## Klf5 (Krueppel-like factor 5) in Mus musculus [Q9Z0Z7]

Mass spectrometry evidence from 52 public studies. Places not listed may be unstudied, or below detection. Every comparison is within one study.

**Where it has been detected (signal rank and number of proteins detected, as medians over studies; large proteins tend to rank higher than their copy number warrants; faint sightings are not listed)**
  blastocyst; #1600 of 4400 (3 studies, 1400 to 1800)
  pluripotent stem cells; #2300 of 7000 (1 study)
  embryonic stem cells; #2200 of 5200 (17 studies, middle half 1900 to 3000)
  intestinal epithelial cells; #2800 of 7300 (1 study)
  morula; #2200 of 4300 (2 studies, 1500 to 2900)
  colon epithelial cells; #3400 of 7300 (2 studies, 3400 to 3500)
  colon; #3600 of 7500 (3 studies, 1900 to 4700)
  intestinal organoids; #3100 of 5300 (2 studies, 2900 to 3300)
  colon epithelium (Mus musculus with Citrobacter rodentium); #3500 of 6300 (1 study)
  large intestine; #3900 of 7300 (1 study)
  gastruloids; #3500 of 5500 (1 study)
  intestine; #4200 of 7800 (2 studies, 3600 to 4700)
  pancreatic cancer cells; #4000 of 7100 (1 study)
  embryonic fibroblasts; #3800 of 6200 (2 studies, 3400 to 4100)
  small intestine; #3500 of 5200 (1 study)
  CGR8 cells; #3900 of 6000 (1 study)

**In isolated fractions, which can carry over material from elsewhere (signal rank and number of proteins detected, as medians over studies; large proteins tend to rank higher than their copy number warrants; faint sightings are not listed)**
  embryonic stem cells, chromatin; #720 of 4200 (3 studies, 620 to 920)
  pluripotent stem cells, chromatin; #940 of 5600 (1 study)
  embryonic stem cells, nucleus; #1100 of 6700 (1 study)
  embryonic stem cells, nuclear extract; #1100 of 3800 (1 study)

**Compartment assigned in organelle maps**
  nuclear chromatin; E14TG2a cells
  chromatin; E14TG2a cells

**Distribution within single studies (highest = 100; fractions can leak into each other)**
  blastocyst 100, morula 45, 4-cell embryo 24, 8-cell embryo 19
  bone marrow 100, spleen 100, large intestine 16, small intestine 15, down to stomach 15

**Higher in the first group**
  blastocysts from C57BL/6J female x PWK/PhJ male mice, cultured in vitro from 8-cell embryos vs full-grown oocytes of C57BL/6J female mice; blastocyst vs full-grown oocyte: quantified only in Blastocyst (n=2)
  mouse C3H10T1/2 cells; Acly shRNA knockdown vs control: 1.7x (n=3)
  immortalized mouse embryonic fibroblasts; Lonp1 siRNA knockdown (48 h) vs non-targeting siRNA: quantified only in LONP1 KD (n=3)
  mouse E14Tg2a embryonic stem cells; 2iL to serum/LIF for 1 day vs 2iL: 1.5x (n=3)
  mouse E14Tg2a embryonic stem cells; CHIR99021 only (PD0325901 withdrawn) for 1 day vs 2iL: 1.6x (n=3)
  mouse E14Tg2a embryonic stem cells; CHIR99021 only (PD0325901 withdrawn) for 3 days vs 2iL: 2.8x (n=3)

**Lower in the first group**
  single pre-implantation mouse embryos; FOXO inhibitor vs none, both under mTOR inhibitor for 5 days: 1.6x (n=4)
  primary cortical neurons cultured from E16.5 C57BL/6 mouse embryos; NMDA-induced chemical LTD vs untreated: 1.5x (n=4)
  mouse embryonic stem cells (E14TG2a) differentiated towards epiblast-like cells; 24 h of epiblast-like cell induction vs untreated: 2.3x (n=4)
  mouse embryonic stem cells (E14TG2a) differentiated towards epiblast-like cells; 48 h of epiblast-like cell induction vs untreated: 13x (n=4)
  mouse embryonic stem cell-derived gastruloids; 48 h vs 0 h: quantified only in 0 h (n=3)
  mouse embryonic stem cell-derived gastruloids; 72 h vs 0 h: quantified only in 0 h (n=3)
  mouse embryonic stem cell-derived gastruloids; 120 h vs 0 h: quantified only in 0 h (n=3)
  mouse embryonic stem cell-derived gastruloids; 96 h vs 0 h: quantified only in 0 h (n=3)

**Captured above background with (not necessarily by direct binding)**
  anti-FLAG pull-downs from crosslinked chromatin of mouse embryonic stem cells; wild-type Morc3-3xFLAG rescue pull-down vs untagged control pull-down: quantified only in Morc3 wt rescue (n=3)
  control-antibody and anti-ESRRB chromatin immunoprecipitates from crosslinked mouse E14 embryonic stem cells; anti-ESRRB IP vs control antibody IP, asynchronous cells: quantified only in Asyn ESRRB IP (n=3)
  streptavidin pull-downs from mouse embryonic stem cells expressing a p300 proximity-labelling fusion; biotin-labelled p300 proximity pull-down vs no-biotin control: quantified only in Plus biotin (n=6)
  anti-KLF5 and control IgG immunoprecipitations from mouse E14 embryonic stem cells; KLF5 antibody pull-down vs IgG control: quantified only in ESC KLF5 (n=3)
  anti-KLF5 and control IgG immunoprecipitations from mouse trophoblast stem cells; KLF5 antibody pull-down vs IgG control: quantified only in TSC KLF5 (n=3)

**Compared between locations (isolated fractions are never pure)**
  Mus musculus; villi vs crypts, both pair-fed: 1.7x lower (n=7)

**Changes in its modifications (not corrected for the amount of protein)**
  S340 phosphorylation (Q9Z0Z7): mouse embryonic stem cells grown in SILAC medium; etoposide (0.5 µM, 4 h) vs untreated: 2.4x lower (n=2)